Danio rerio crip2 (Cysteine-rich protein 2) [F1QZB0]

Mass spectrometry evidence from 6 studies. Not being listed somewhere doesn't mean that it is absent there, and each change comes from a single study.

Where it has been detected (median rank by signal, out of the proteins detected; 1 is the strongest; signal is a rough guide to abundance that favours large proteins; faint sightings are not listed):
- ventricle: #380 of 5000 (1 study)
- atrium: #420 of 5300 (1 study)
- heart: #540 of 1200 (1 study)
- endothelial cells: #770 of 2000 (1 study)
- eye: #1400 of 2700 (1 study)
- larval trunk: #2100 of 5700 (1 study)
- embryo: #2600 of 3800 (1 study)